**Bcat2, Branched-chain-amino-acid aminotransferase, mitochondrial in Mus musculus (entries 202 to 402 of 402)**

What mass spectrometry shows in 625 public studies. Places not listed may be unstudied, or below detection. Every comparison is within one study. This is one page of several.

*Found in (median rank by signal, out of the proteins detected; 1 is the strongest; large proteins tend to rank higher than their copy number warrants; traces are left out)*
- naive CD8+ T cells [no. 1900 of 4700 (2 studies, 1800 to 1900)]
- intestinal organoids [no. 1800 of 4600 (3 studies, 980 to 1900)]
- posterior presomitic mesoderm [no. 2400 of 7400 (1 study)]
- lung neutrophils [no. 1800 of 4000 (2 studies, 1100 to 2400)]
- midbrain [no. 2000 of 5100 (1 study)]
- podocytes [no. 2100 of 5500 (2 studies, 780 to 3300)]
- liver sinusoidal endothelial cells [no. 2300 of 6500 (1 study)]
- Neuro-2a cells [no. 2400 of 6900 (3 studies, 2300 to 2600)]
- LM3 cells [no. 2200 of 5800 (1 study)]
- NIH-3T3 cells [no. 2100 of 5300 (6 studies, 1300 to 3700)]
- intestine [no. 1900 of 4500 (3 studies, 550 to 2500)]
- pericytes [no. 2100 of 5000 (1 study)]
- saliva [no. 1500 of 2700 (1 study)]
- skin fibroblasts [no. 2200 of 5400 (1 study)]
- Hoxb8-FL cells [no. 1500 of 2600 (1 study)]
- Purkinje cells [no. 1500 of 2600 (1 study)]
- KP-1 cells [no. 1800 of 3600 (1 study)]
- B16-F10 cells [no. 2600 of 7400 (1 study)]
- primary myoblasts [no. 2100 of 5000 (2 studies, 2000 to 2300)]
- head [no. 2300 of 5800 (1 study)]
- blastocyst [no. 2100 of 4400 (3 studies, 1200 to 3500)]
- pelvis [no. 2400 of 6100 (1 study)]
- bone marrow pro/pre-B cells [no. 2000 of 4200 (1 study)]
- LLC cells [no. 2300 of 5500 (1 study)]
- AML cells [no. 2400 of 5600 (1 study)]
- prefrontal cortex [no. 2400 of 5600 (4 studies, 1900 to 3400)]
- liver endothelial cells [no. 2000 of 4100 (1 study)]
- embryo head [no. 2700 of 7400 (1 study)]
- forearm bone [no. 2600 of 6400 (1 study)]
- NSC-34 cells [no. 2500 of 6300 (1 study)]
- cerebral microvessels [no. 1500 of 2300 (1 study)]
- cortico-hippocampal neurons [no. 2000 of 4000 (1 study)]
- mammary xenograft tumor (Homo sapiens with Mus musculus) [no. 2900 of 8100 (1 study)]
- fetal liver HSPCs [no. 2000 of 3800 (1 study)]
- femur [no. 2700 of 6200 (1 study)]
- pancreatic cancer organoids [no. 2400 of 5100 (1 study)]
- nucleus pulposus [no. 2300 of 4300 (1 study)]
- hippocampal neurons [no. 3000 of 7300 (2 studies, 2400 to 3600)]
- thalamus [no. 3300 of 8800 (1 study)]
- spinal cord [no. 2100 of 3500 (3 studies, 1700 to 3300)]
- E0771 cells [no. 2800 of 6000 (1 study)]
- forebrain [no. 3100 of 7600 (1 study)]
- hippocampus [no. 2700 of 5500 (17 studies, middle half 2200 to 3000)]
- muscle stem cells [no. 2800 of 5900 (2 studies, 1200 to 4400)]
- cerebrospinal fluid [no. 1900 of 2800 (1 study)]
- cerebellum [no. 3000 of 6600 (5 studies, 1700 to 4100)]
- NCU10K cells [no. 2200 of 3600 (1 study)]
- cerebral cortex [no. 3000 of 6700 (8 studies, middle half 2300 to 3300)]
- brain [no. 2900 of 6000 (25 studies, middle half 2500 to 3300)]
- MIN6 cells [no. 2900 of 5600 (2 studies, 1500 to 4200)]
- round spermatids [no. 3000 of 6100 (2 studies, 1600 to 4300)]
- Hepa 1-6 cells [no. 2600 of 4500 (1 study)]
- lens [no. 2200 of 3200 (1 study)]
- CLU177 cells [no. 2600 of 4100 (1 study)]
- liver [no. 3400 of 7000 (13 studies, middle half 1900 to 4000)]
- nucleus accumbens [no. 3000 of 5400 (1 study)]
- intestinal crypts [no. 2600 of 4100 (1 study)]
- spermatogonia [no. 3600 of 7300 (1 study)]
- cortical cultures (Mus musculus with Human alphaherpesvirus 1) [no. 2700 of 4100 (1 study)]
- cortical neurons [no. 3600 of 6900 (3 studies, 2900 to 4000)]
- cortical cultures [no. 2800 of 4200 (1 study)]
- neural stem cells [no. 3500 of 6500 (2 studies, 2500 to 4500)]
- striatum [no. 3400 of 5700 (5 studies, 2100 to 3600)]
- dentate gyrus [no. 3100 of 4700 (1 study)]
- neural retina [no. 3700 of 6200 (2 studies, 3400 to 4100)]
- hypothalamus [no. 3900 of 6700 (4 studies, 2500 to 4600)]
- spinal cord neural stem cells [no. 3600 of 5400 (1 study)]
- primary neurons [no. 4700 of 9200 (1 study)]
- mast cells [no. 4100 of 6600 (1 study)]
- retina [no. 4600 of 7700 (1 study)]
- spinal cord stem cell cultures [no. 4800 of 7700 (1 study)]

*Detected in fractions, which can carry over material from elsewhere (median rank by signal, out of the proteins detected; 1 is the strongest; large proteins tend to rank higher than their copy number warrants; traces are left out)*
- brown adipocytes, mitochondria [no. 110 of 3200 (1 study)]
- kidney tubular epithelial cells, mitochondria [no. 88 of 1400 (1 study)]
- small intestinal epithelial cells, membranes [no. 280 of 6400 (1 study)]
- bone marrow, membranes [no. 400 of 8500 (1 study)]
- heart, mitochondria [no. 160 of 890 (12 studies, middle half 130 to 190)]
- kidney, mitochondria [no. 190 of 1100 (2 studies, 120 to 260)]
- skeletal muscle, mitochondria [no. 160 of 800 (2 studies, 130 to 190)]
- brown adipose tissue, mitochondria [no. 200 of 1100 (7 studies, 150 to 250)]
- gastrocnemius muscle, soluble fraction [no. 440 of 4300 (1 study)]
- gonadal white adipocytes, culture medium [no. 620 of 6900 (1 study)]
- kidney, nuclear extract [no. 630 of 7200 (1 study)]
- heart, decellularized extracellular matrix [no. 420 of 2600 (1 study)]
- heart, membranes [no. 510 of 3800 (2 studies, 480 to 540)]
- splenic dendritic cells, intracellular compartment [no. 340 of 1500 (1 study)]
- lung, nuclear extract [no. 880 of 7400 (1 study)]
- heart left ventricle, soluble fraction [no. 640 of 3800 (1 study)]
- skeletal muscle, soluble fraction [no. 610 of 3100 (1 study)]
- skeletal muscle, cytosol [no. 430 of 1500 (1 study)]
- kidney, extracted fraction [no. 600 of 2300 (1 study)]
- hepatic stellate cells, membranes [no. 780 of 3900 (1 study)]
- primary myoblasts, cytoplasm [no. 880 of 3800 (1 study)]
- stem cells, chromatin [no. 940 of 4300 (1 study)]
- embryonic fibroblasts, membranes [no. 900 of 3700 (1 study)]
- bone marrow neutrophils, neutrophil extracellular traps [no. 1100 of 4600 (1 study)]
- small intestinal epithelial cells, cytosol [no. 1100 of 4900 (1 study)]
- embryonic stem cells, nucleus [no. 1100 of 4200 (1 study)]
- embryonic stem cells, cytosol [no. 980 of 3300 (1 study)]
- C2C12 cells, cytoplasm [no. 1700 of 6900 (1 study)]
- brain microvessels, microvascular fragments [no. 2400 of 9100 (1 study)]

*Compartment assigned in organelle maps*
- mitochondrion [kidney, tibialis anterior muscle, E14TG2a cells, RAW264.7 cells]

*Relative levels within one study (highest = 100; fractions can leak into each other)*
- heart mitochondria 100, kidney mitochondria 71, brown adipose tissue mitochondria 32, liver mitochondria 16
- left ventricle 100, right ventricle 94, left atrium 31, right atrium 23
- podocytes 100, mesangial cells 67, glomerular endothelial cells 45
- kidney 100, liver 36, brain 32
- kidney 100, lung 16, thymus 8, spleen 7
- BV-2 cells 100, cultured microglia 33, microglia 14
- cerebral cortex 100, hippocampus 74, cerebellum 47
- kidney 100, liver 21, brain 19
- heart 100, gonadal adipose tissue 69, subcutaneous white adipose tissue 64, stomach 61, down to liver 1
- sciatic nerve 100, paw skin 74, dorsal root ganglion 68, dorsal spinal cord 18
- fractions of 4T1 cells: motile vesicles 100, blebbisomes 41, 2800 g pellet 20, large extracellular vesicles 9, down to small extracellular vesicles 1

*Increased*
- trametinib plus nintedanib (7 days) vs untreated, in secreted proteins in concentrated culture supernatant of mouse 9091 pancreatic cancer cells: 2.9x (n=3)
- blastocyst vs full-grown oocyte, in blastocysts from C57BL/6J female x PWK/PhJ male mice, cultured in vitro from 8-cell embryos vs full-grown oocytes of C57BL/6J female mice: quantified only in Blastocyst (n=2)
- 4 weeks vs 1 week of age, in brain of C57BL/6J mice: 1.7x (n=9)
- Zbed6 knockout vs wild type, in C2C12 mouse myoblast cells: 1.6x
- CYLD-deficient vs wild-type, day 3 of reprogramming, in mouse embryonic fibroblasts and early iPSC colonies during reprogramming with Yamanaka factors: 1.9x (n=3)
- CYLD-deficient vs wild-type, day 4 of reprogramming, in mouse embryonic fibroblasts and early iPSC colonies during reprogramming with Yamanaka factors: 1.7x (n=3)
- serum/LIF steady state vs 2iL ground state, in mouse E14Tg2a embryonic stem cells: 1.5x (n=3)
- epiblast-like stem cells (72 h) vs 2iL ground state, in mouse E14Tg2a embryonic stem cells: 1.7x (n=3)
- 2iL to serum/LIF for 3 days vs 2iL, in mouse E14Tg2a embryonic stem cells: 1.8x (n=3)
- 2iL to serum/LIF for 7 days vs 2iL, in mouse E14Tg2a embryonic stem cells: 1.6x (n=3)
- 4 weeks vs 1 week of age, in kidney of C57BL/6J mice: 4x (n=10)
- CCl4 vs olive oil control, in liver of male C57BL/6 mice: 1.3x (n=3)
- hepatocyte Tsc1 knockout with RagA GTP vs wild type, in livers of adult female mice after 24 h fasting: 1.5x (n=4)
- hepatocyte-specific Atg7 knockout vs control, in cytoplasmic fraction of livers from 3-month-old C57BL/6 mice: 3.8x
- bleomycin vs saline, in Vcan heterozygous mice, in lung tissue of mice: 1.9x (n=3)
- Ndufs4 knockout vs non-targeting control, in allograft tumors of mouse melanoma cells grown in C57BL/6 mice: 1.8x (n=4)
- 4F mini-oocytes (day 21) vs in vivo fully grown oocytes, in oocyte-like cells (mini-oocytes) induced in culture from mouse embryonic stem cells vs fully grown oocytes collected from ovaries of mice: 8.7x (n=3)
- 8F mini-oocytes (day 21) vs in vivo fully grown oocytes, in oocyte-like cells (mini-oocytes) induced in culture from mouse embryonic stem cells vs fully grown oocytes collected from ovaries of mice: 5.4x (n=3)
- Mettl9 knockout vs wild type, in neural stem cells differentiated in culture from mouse E14 embryonic stem cells: 2.1x (n=3)
- beta-cell Vps41 knockout vs floxed control, in pancreatic islets of female mice: 1.6x (n=3)
- Mfn2 knockout vs control, at 8 weeks, in YFP-high sorted Purkinje neurons of mice: 1.7x (n=3)
- round spermatids vs late diplotene spermatocytes, in sorted male germ cells from mouse testis: 4.3x (n=3)
- zygotene vs leptotene spermatocytes, in sorted male germ cells from mouse testis: 1.5x (n=3)
- cold (5 °C) vs thermoneutral (30 °C), 3 weeks, in subcutaneous white adipose tissue of male C57BL/6J mice: 1.8x (n=5)
- Mov10l1 conditional knockout vs littermate control, in testes of adult mice: 1.8x (n=5)

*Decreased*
- Lactobacillus reuteri lysate vs untreated, day 8 of differentiation, in 3T3-L1 adipocytes differentiated in culture: 3x (n=4)
- anti-IgM + anti-CD40 (40 h) vs naive, in B cells purified from lymph nodes of adult C57BL/6 mice: 1.7x (n=3)
- germline Ucp1 knockout vs wild type, in brown adipose tissue of adult mice: 1.3x (n=8)
- epithelial Dhps deletion vs floxed control, both infected with Citrobacter rodentium, in isolated colonic epithelial cells of mice: 1.9x (n=3)
- Usp30 knockout vs wild type, IL-2 maintained, in in vitro activated cytotoxic T lymphocytes from mouse, maintained in IL-2: 2.3x (n=4)
- Usp30 knockout vs wild type, both restimulated with anti-CD3 for 4.5 h, in in vitro activated cytotoxic T lymphocytes from mouse, maintained in IL-2: 2.1x (n=4)
- Usp30 knockout vs wild type, both restimulated with anti-CD3 for 4.5 h plus cycloheximide, in in vitro activated cytotoxic T lymphocytes from mouse, maintained in IL-2: 2.1x (n=4)
- 8 weeks high-fat diet vs 8 weeks regular chow, in epididymal visceral white adipose tissue of mice: 5.8x (n=5)
- 4 weeks high-fat diet then 4 weeks chow vs 8 weeks regular chow, in epididymal visceral white adipose tissue of mice: 3.6x (n=5)
- 96 h vs 0 h, in mouse embryonic stem cell-derived gastruloids: 1.7x (n=3)
- 120 h vs 0 h, in mouse embryonic stem cell-derived gastruloids: 2.3x (n=3)
- Bud23 knockout (Mck-Cre) vs Cre-negative littermate control, in hearts of 26-day-old Bud23 fl/fl mice: 1.9x (n=3)
- Ssbp1 knockout vs control, in ultrapure mitochondria isolated from hearts of 17-week-old mice: 1.3x (n=5)
- heterozygous Chchd10 mutant knock-in vs wild type, in heart tissue of mice: 1.5x (n=4)
- Mterf4 knockout vs control, in Percoll-purified mitochondria from hearts of mice: 1.7x (n=4)
- Rbm20-R636Q homozygous (DCM) vs wild type, both given PBS, in hearts of mice: 1.6x (n=4)
- Rbm20 P635L knock-in vs wild type, in NP-40 soluble fraction of left ventricles of 14-17 week old mice: 1.4x (n=6)
- Rbm20 R636Q knock-in vs wild type, in NP-40 soluble fraction of left ventricles of 14-17 week old mice: 1.4x (n=6)
- Pam3CSK4 priming then transfected lipid IVa vs untreated, in immortalized bone-marrow-derived macrophages from mice: 3.4x (n=3)
- LPS (24 h) vs untreated, in MARCKS knockout cells, in immortalized mouse macrophages with CRISPR MARCKS knockout: 1.6x (n=3)
- high-fat diet-induced obesity vs chow-fed control, in inguinal white adipose tissue of adult male C57BL/6J mice: 2.1x (n=5)
- unilateral ureteral obstruction vs sham operation, in kidney of adult mice: 2.5x (n=5)
- liver-specific Uox knockout vs control, in kidney of mice with hepatocyte-specific Uox deletion and control mice: 1.6x (n=6)
- 4 weeks vs 1 week of age, in liver of C57BL/6J mice: 2.5x (n=10)
- IL-4 vs untreated, in cultured primary mouse mast cells: 1.6x (n=4)
- IgE and IL-4 vs untreated, in cultured primary mouse mast cells: 1.7x (n=4)
- 24 h activation with anti-CD3/CD28 vs resting, young mice, in naive CD4+ T cells purified from spleens of mice: 1.6x (n=3)
- Pkp2 conditional knockout vs control, in right ventricle of mice: 1.5x (n=5)
- high-fat diet, L-NAME and chronic hypoxia vs standard chow diet, in right ventricle of adult mice: 1.5x (n=4)
- activated (CD11a-positive) vs control (CD11a-negative) CD4+ T cells, in wild-type mice, in flow-sorted splenic CD4+ T cells from Plasmodium chabaudi-infected mice at day 6 of infection: 1.9x (n=3)
- activated (CD11a-positive) vs control (CD11a-negative) CD4+ T cells, in P2rx7 knockout mice, in flow-sorted splenic CD4+ T cells from Plasmodium chabaudi-infected mice at day 6 of infection: 1.8x (n=3)
- high-fat diet vs control diet, in subcutaneous white adipose tissue of adult male C57BL/6 mice: 1.6x (n=6)
- high-fat diet vs control diet, in visceral white adipose tissue of adult male C57BL/6 mice: 1.9x (n=6)
- high-fat diet in low responders vs control diet, in visceral white adipose tissue of adult male C57BL/6 mice: 1.6x (n=6)

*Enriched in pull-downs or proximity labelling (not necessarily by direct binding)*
- Twinkle-K320E-APEX2 vs empty vector, in APEX2 proximity-labelling streptavidin pull-downs from mouse C2C12 myoblasts: quantified only in K320E-APEX2 (n=3)
- photocatalyst CAT-S labeling vs no-catalyst control, in streptavidin pull-downs of mitochondrial proximity-labeled proteins from dissociated kidney cells of healthy C57BL/6 mice: 3.5x (n=3)
- SSBP1 antibody vs PABPC1 antibody, in antibody-guided proximity-labeling pull-downs from mouse RAW264.7 macrophage cells: 2.9x (n=3)

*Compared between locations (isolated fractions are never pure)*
- MoVes vs small EVs, in extracellular vesicles from mouse 4T1 breast cancer cells: 81x higher (n=3)
- MoVes vs large EVs, in extracellular vesicles from mouse 4T1 breast cancer cells: 9.4x higher (n=3)
- brain capillary fraction vs whole brain lysate, in Mus musculus: 5.5x higher (n=4)
- isolated brain endothelial cells vs full brain tissue, in Mus musculus: 3.1x higher (n=4)
- dorsal spinal cord vs dorsal root ganglia, in Mus musculus: 3.7x lower (n=6)
- BFP-positive vs reporter-negative cells, in FACS-sorted cells from mouse embryonic stem cell-derived gastruloids: 4.4x higher (n=3)
- RFP-positive vs reporter-negative cells, in FACS-sorted cells from mouse embryonic stem cell-derived gastruloids: 1.8x higher (n=3)
- heart vs brown adipose tissue, in Mus musculus mitochondria: 3.5x higher (n=5)
- heart vs skeletal muscle, in Mus musculus: 1.5x higher (n=4)
- kidney vs liver, in Mus musculus mitochondria: 4.5x higher (n=5)
- kidney vs brain, in Mus musculus: 3.1x higher (n=2)
- kidney vs brain, in Mus musculus: 5.3x higher (n=2)
- kidney vs liver, ZT7, in Mus musculus nuclear extract: quantified only in Kidney ZT7 (n=3)
- kidney vs liver, ZT10, in Mus musculus nuclear extract: 17x higher (n=3)
- left atrium vs left ventricle, in heart tissue of mice: 3.2x lower (n=3)
- liver vs heart, in Mus musculus mitochondria: 6x lower (n=5)
- liver vs kidney, in Mus musculus: 1.8x lower (n=4)
- lung vs kidney, in Mus musculus: 6.9x lower (n=3)
- lung vs liver, ZT7, in Mus musculus nuclear extract: quantified only in Lung ZT7 (n=3)
- lung vs liver, ZT10, in Mus musculus nuclear extract: 4x higher (n=3)
- mesangial cells vs endothelial cells, in Mus musculus: 1.5x higher (n=5)
- podocytes vs endothelial cells, in Mus musculus: 2.2x higher (n=5)
- right atrium vs right ventricle, in heart tissue of mice: 3.9x lower (n=3)
- TIS vs parental cell lysate, in Mus musculus T-cell blasts: 3.5x lower (n=3)
- exosomes vs parental cell lysate, in Mus musculus T-cell blasts: 19x lower (n=3)
- TIS vs parental cell lysate, in Mus musculus T-cell blasts: 4.8x lower (n=3)
- exosomes vs parental cell lysate, in Mus musculus T-cell blasts: 2.7x lower (n=3)